**Enteropathogenic E. coli EPEC-1 TirAA infection versus uninfected human SNU-C5 colorectal cancer cells (1 to 188 of 753)**

SNU-C5 colorectal cancer cells were infected for 2 hours with an engineered enteropathogenic E. coli that injects a mutant Tir (TirAA) and compared with uninfected cells. This variant can still be clustered by the bacterial adhesin intimin but cannot recruit the host machinery that builds actin pedestals. It therefore separates Tir clustering from actin polymerisation, which the study found is not needed for pyroptosis. Lysates include bacteria attached to the cells.

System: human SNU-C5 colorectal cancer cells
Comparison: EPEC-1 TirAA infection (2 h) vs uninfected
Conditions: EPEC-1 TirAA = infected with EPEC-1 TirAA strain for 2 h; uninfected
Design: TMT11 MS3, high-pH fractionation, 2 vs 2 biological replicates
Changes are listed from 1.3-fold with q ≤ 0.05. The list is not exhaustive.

Of 7846 proteins tested, 709 were higher and 44 lower in “EPEC-1 TirAA” than in “uninfected”.

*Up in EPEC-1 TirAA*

| gene | protein name | organism | factor |
| --- | --- | --- | --- |
| cspA | Cold shock protein CspA | Escherichia coli | 320× |
| sodA | Superoxide dismutase [Mn] | Escherichia coli | 270× |
| pheS | Phenylalanine--tRNA ligase alpha subunit | Escherichia coli | 200× |
| cspC | Cold shock-like protein CspC | Escherichia coli | 200× |
| sucD | Succinate--CoA ligase [ADP-forming] subunit alpha | Escherichia coli | 180× |
| apt | Adenine phosphoribosyltransferase | Escherichia coli | 180× |
| ydcY | Uncharacterized protein YdcY | Escherichia coli | 180× |
| rpsF | Small ribosomal subunit protein bS6 | Escherichia coli | 180× |
| rplJ | Large ribosomal subunit protein uL10 | Escherichia coli | 180× |
| yeaD | Putative glucose-6-phosphate 1-epimerase | Escherichia coli | 170× |
| rpoZ | DNA-directed RNA polymerase subunit omega | Escherichia coli | 170× |
| potD | Spermidine/putrescine-binding periplasmic protein | Escherichia coli | 170× |
| bcp | Peroxiredoxin Bcp | Escherichia coli | 160× |
| yfdX | Protein YfdX | Escherichia coli | 160× |
| rcsB | Transcriptional regulatory protein RcsB | Escherichia coli | 160× |
| secG | Protein-export membrane protein SecG | Escherichia coli | 150× |
| ihfA | Integration host factor subunit alpha | Escherichia coli | 150× |
| rplD | Large ribosomal subunit protein uL4 | Escherichia coli | 150× |
| ydgA | Protein YdgA | Escherichia coli | 150× |
| purA | Adenylosuccinate synthetase | Escherichia coli | 150× |
| cydA | Cytochrome bd-I ubiquinol oxidase subunit 1 | Escherichia coli | 150× |
| aceF | Dihydrolipoyllysine-residue acetyltransferase component of pyruvate dehydrogenase complex | Escherichia coli | 150× |
| lepB | Signal peptidase I | Escherichia coli | 140× |
| cspE | Cold shock-like protein CspE | Escherichia coli | 140× |
| ubiK | Ubiquinone biosynthesis accessory factor UbiK | Escherichia coli | 140× |
| proQ | RNA chaperone ProQ | Escherichia coli | 140× |
| oxc | Oxalyl-CoA decarboxylase | Escherichia coli | 140× |
| glnH | Glutamine-binding periplasmic protein | Escherichia coli | 130× |
| orn | Oligoribonuclease | Escherichia coli | 130× |
| rpsJ | Small ribosomal subunit protein uS10 | Escherichia coli | 130× |
| hns | DNA-binding protein H-NS | Escherichia coli | 120× |
| bamC | Outer membrane protein assembly factor BamC | Escherichia coli | 120× |
| fliC | Flagellin | Escherichia coli | 120× |
| lptB | Lipopolysaccharide export system ATP-binding protein LptB | Escherichia coli | 120× |
| pykF | Pyruvate kinase I | Escherichia coli | 120× |
| tmaR | Pole-localizer protein TmaR | Escherichia coli | 120× |
| thyA | Thymidylate synthase | Escherichia coli | 120× |
| hscA | Chaperone protein HscA | Escherichia coli | 120× |
| grcA | Autonomous glycyl radical cofactor | Escherichia coli | 110× |
| hupA | DNA-binding protein HU-alpha | Escherichia coli | 110× |
| stpA | DNA-binding protein StpA | Escherichia coli | 110× |
| tpx | Thiol peroxidase | Escherichia coli | 110× |
| traT | TraT complement resistance protein | Escherichia coli | 110× |
| rplV | Large ribosomal subunit protein uL22 | Escherichia coli | 100× |
| rpmG | Large ribosomal subunit protein bL33 | Escherichia coli | 100× |
| ptsI | Phosphoenolpyruvate-protein phosphotransferase | Escherichia coli | 100× |
| fbp | Fructose-1,6-bisphosphatase class 1 | Escherichia coli | 100× |
| purC | Phosphoribosylaminoimidazole-succinocarboxamide synthase | Escherichia coli | 100× |
| gpmI | 2,3-bisphosphoglycerate-independent phosphoglycerate mutase | Escherichia coli | 100× |
| pyrH | Uridylate kinase | Escherichia coli | 99× |
| rpmA | Large ribosomal subunit protein bL27 | Escherichia coli | 98× |
| yajQ | Nucleotide-binding protein YajQ | Escherichia coli | 98× |
| fldA | Flavodoxin 1 | Escherichia coli | 97× |
| entB | Enterobactin synthase component B | Escherichia coli | 96× |
| ompX | Outer membrane protein X | Escherichia coli | 95× |
| minE | Cell division topological specificity factor | Escherichia coli | 95× |
| selD | Selenide, water dikinase | Escherichia coli | 95× |
| ymgD | Uncharacterized protein YmgD | Escherichia coli | 93× |
| metQ | D-methionine-binding lipoprotein MetQ | Escherichia coli | 93× |
| ahpC | Alkyl hydroperoxide reductase C | Escherichia coli | 93× |
| dsbA | Thiol:disulfide interchange protein DsbA | Escherichia coli | 93× |
| glmS | Glutamine--fructose-6-phosphate aminotransferase [isomerizing] | Escherichia coli | 92× |
| accB | Biotin carboxyl carrier protein of acetyl-CoA carboxylase | Escherichia coli | 90× |
| pal | Peptidoglycan-associated lipoprotein | Escherichia coli | 90× |
| tdh | L-threonine 3-dehydrogenase | Escherichia coli | 89× |
| rpsR | Small ribosomal subunit protein bS18 | Escherichia coli | 88× |
| upp | Uracil phosphoribosyltransferase | Escherichia coli | 88× |
| codA | Cytosine deaminase | Escherichia coli | 88× |
| yaeH | UPF0325 protein YaeH | Escherichia coli | 87× |
| trpA | Tryptophan synthase alpha chain | Escherichia coli | 87× |
| rplL | Large ribosomal subunit protein bL12 | Escherichia coli | 87× |
| serS | Serine--tRNA ligase | Escherichia coli | 87× |
| accD | Acetyl-coenzyme A carboxylase carboxyl transferase subunit beta | Escherichia coli | 86× |
| rpmD | Large ribosomal subunit protein uL30 | Escherichia coli | 86× |
| cirA | Colicin I receptor | Escherichia coli | 85× |
| aspC | Aspartate aminotransferase | Escherichia coli | 85× |
| eptC | Phosphoethanolamine transferase EptC | Escherichia coli | 84× |
| nfsB | Oxygen-insensitive NAD(P)H nitroreductase | Escherichia coli | 83× |
| rpsL | Small ribosomal subunit protein uS12 | Escherichia coli | 83× |
| can | Carbonic anhydrase 2 | Escherichia coli | 83× |
| atpG | ATP synthase gamma chain | Escherichia coli | 83× |
| luxS | S-ribosylhomocysteine lyase | Escherichia coli | 82× |
| nadE | NH(3)-dependent NAD(+) synthetase | Escherichia coli | 82× |
| rplE | Large ribosomal subunit protein uL5 | Escherichia coli | 82× |
| maeB | NADP-dependent malic enzyme | Escherichia coli | 82× |
| rplU | Large ribosomal subunit protein bL21 | Escherichia coli | 82× |
| rplW | Large ribosomal subunit protein uL23 | Escherichia coli | 81× |
| pntB | NAD(P) transhydrogenase subunit beta | Escherichia coli | 80× |
| rpsS | Small ribosomal subunit protein uS19 | Escherichia coli | 79× |
| deoD | Purine nucleoside phosphorylase DeoD-type | Escherichia coli | 79× |
| glnB | Nitrogen regulatory protein P-II 1 | Escherichia coli | 79× |
| skp | Chaperone protein Skp | Escherichia coli | 79× |
| tktA | Transketolase 1 | Escherichia coli | 79× |
| asd | Aspartate-semialdehyde dehydrogenase | Escherichia coli | 79× |
| rpsN | Small ribosomal subunit protein uS14 | Escherichia coli | 78× |
| rpsO | Small ribosomal subunit protein uS15 | Escherichia coli | 78× |
| adk | Adenylate kinase | Escherichia coli | 78× |
| mipA | MltA-interacting protein | Escherichia coli | 78× |
| pepB | Peptidase B | Escherichia coli | 78× |
| yajC | Sec translocon accessory complex subunit YajC | Escherichia coli | 77× |
| dapA | 4-hydroxy-tetrahydrodipicolinate synthase | Escherichia coli | 77× |
| pfkA | ATP-dependent 6-phosphofructokinase isozyme 1 | Escherichia coli | 77× |
| trxA | Thioredoxin 1 | Escherichia coli | 77× |
| rpsG | Small ribosomal subunit protein uS7 | Escherichia coli | 77× |
| nrdF | Ribonucleoside-diphosphate reductase 2 subunit beta | Escherichia coli | 77× |
| ydgH | Protein YdgH | Escherichia coli | 76× |
| atpA | ATP synthase subunit alpha | Escherichia coli | 76× |
| infC | Translation initiation factor IF-3 | Escherichia coli | 76× |
| yfgM | Ancillary SecYEG translocon subunit | Escherichia coli | 76× |
| ptsG | PTS system glucose-specific EIICB component | Escherichia coli | 75× |
| rplT | Large ribosomal subunit protein bL20 | Escherichia coli | 75× |
| rpe | Ribulose-phosphate 3-epimerase | Escherichia coli | 74× |
| sucA | 2-oxoglutarate dehydrogenase E1 component | Escherichia coli | 74× |
| ridA | 2-iminobutanoate/2-iminopropanoate deaminase | Escherichia coli | 73× |
| purM | Phosphoribosylformylglycinamidine cyclo-ligase | Escherichia coli | 73× |
| nrdA | Ribonucleoside-diphosphate reductase 1 subunit alpha | Escherichia coli | 72× |
| rplS | Large ribosomal subunit protein bL19 | Escherichia coli | 72× |
| yoaB | RutC family protein YoaB | Escherichia coli | 72× |
| accC | Biotin carboxylase | Escherichia coli | 71× |
| glnS | Glutamine--tRNA ligase | Escherichia coli | 71× |
| rsuA | Ribosomal small subunit pseudouridine synthase A | Escherichia coli | 71× |
| ptsH | Phosphocarrier protein HPr | Escherichia coli | 71× |
| lpdA | Dihydrolipoyl dehydrogenase | Escherichia coli | 70× |
| talB | Transaldolase B | Escherichia coli | 70× |
| prmB | Ribosomal protein uL3 glutamine methyltransferase | Escherichia coli | 69× |
| glpQ | Glycerophosphodiester phosphodiesterase, periplasmic | Escherichia coli | 69× |
| adhE | Bifunctional aldehyde-alcohol dehydrogenase AdhE | Escherichia coli | 69× |
| frr | Ribosome-recycling factor | Escherichia coli | 69× |
| rplR | Large ribosomal subunit protein uL18 | Escherichia coli | 69× |
| fusA | Elongation factor G | Escherichia coli | 68× |
| ygiM | Uncharacterized protein YgiM | Escherichia coli | 68× |
| exbD | Biopolymer transport protein ExbD | Escherichia coli | 67× |
| lrp | Leucine-responsive regulatory protein | Escherichia coli | 67× |
| dppA | Dipeptide-binding protein | Escherichia coli | 67× |
| tldD | Metalloprotease TldD | Escherichia coli | 67× |
| slyB | Outer membrane lipoprotein SlyB | Escherichia coli | 67× |
| hemL | Glutamate-1-semialdehyde 2,1-aminomutase | Escherichia coli | 67× |
| CXCL2 | C-X-C motif chemokine 2 | Homo sapiens | 67× |
| gstA | Glutathione S-transferase GstA | Escherichia coli | 67× |
| rpsA | Small ribosomal subunit protein bS1 | Escherichia coli | 67× |
| gapA | Glyceraldehyde-3-phosphate dehydrogenase A | Escherichia coli | 66× |
| malE | Maltose/maltodextrin-binding periplasmic protein | Escherichia coli | 66× |
| groES | Co-chaperonin GroES | Escherichia coli | 66× |
| uspE | Universal stress protein E | Escherichia coli | 66× |

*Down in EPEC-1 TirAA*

| gene name | name | factor |
| --- | --- | --- |
| SERPINB6 | Serpin B6 | 5.8× |
| TXNIP | Thioredoxin-interacting protein | 3.7× |
| BIRC2 | Baculoviral IAP repeat-containing protein 2 | 2.1× |
| STMN3 | Stathmin-3 | 1.7× |
| PCLAF | PCNA-associated factor | 1.6× |
| TIMP1 | Metalloproteinase inhibitor 1 | 1.6× |
| PAIP2 | Polyadenylate-binding protein-interacting protein 2 | 1.6× |
| KLK10 | Kallikrein-10 | 1.5× |
| CDC42EP1 | Cdc42 effector protein 1 | 1.5× |
| TNIP1 | TNFAIP3-interacting protein 1 | 1.4× |
| CDCA7L | Cell division cycle-associated 7-like protein | 1.4× |
| SDC1 | Syndecan-1 | 1.4× |
| ZYX | Zyxin | 1.4× |
| RPL29 | Large ribosomal subunit protein eL29 | 1.4× |
| ENSA | Alpha-endosulfine | 1.4× |
| YAP1 | Transcriptional coactivator YAP1 | 1.4× |
| LAD1 | Ladinin-1 | 1.4× |
| MCRIP1 | Mapk-regulated corepressor-interacting protein 1 | 1.4× |
| MISP | Mitotic interactor and substrate of PLK1 | 1.4× |
| TCEAL4 | Transcription elongation factor A protein-like 4 | 1.4× |
| ADIRF | Adipogenesis regulatory factor | 1.4× |
| JPT1 | Jupiter microtubule associated homolog 1 | 1.4× |
| JPT2 | Jupiter microtubule associated homolog 2 | 1.4× |
| TPM2 | Tropomyosin beta chain | 1.4× |
| TRIR | Telomerase RNA component interacting RNase | 1.4× |
| SNX12 | Sorting nexin-12 | 1.3× |
| SNRPC | U1 small nuclear ribonucleoprotein C | 1.3× |
| GYG1 | Glycogenin-1 | 1.3× |
| PSME3IP1 | PSME3-interacting protein | 1.3× |
| SLAIN2 | SLAIN motif-containing protein 2 | 1.3× |
| KIAA1143 | Uncharacterized protein KIAA1143 | 1.3× |
| EIF4B | Eukaryotic translation initiation factor 4B | 1.3× |
| RAD23B | UV excision repair protein RAD23 homolog B | 1.3× |
| PPP1R18 | Phostensin | 1.3× |
| ZNF185 | Zinc finger protein 185 | 1.3× |
| BCL9L | B-cell CLL/lymphoma 9-like protein | 1.3× |
| S100A2 | Protein S100-A2 | 1.3× |
| MIS18A | Protein Mis18-alpha | 1.3× |
| SARNP | SAP domain-containing ribonucleoprotein | 1.3× |
| CNN2 | Calponin-2 | 1.3× |
| MAVS | Mitochondrial antiviral-signaling protein | 1.3× |
| TCEA1 | Transcription elongation factor A protein 1 | 1.3× |
| SPAG7 | Sperm-associated antigen 7 | 1.3× |
| STMN1 | Stathmin | 1.3× |

Adherent-bacteria proteins such as cold shock proteins, SodA and ribosomal subunits dominate the increases. They are not detected in uninfected cells, so their ratios show bacterial presence rather than regulation. Host proteins that fall include serpin B6, TXNIP and the apoptosis inhibitor BIRC2, along with several small cytoskeletal and cell-cycle proteins such as stathmins, zyxin and PCLAF.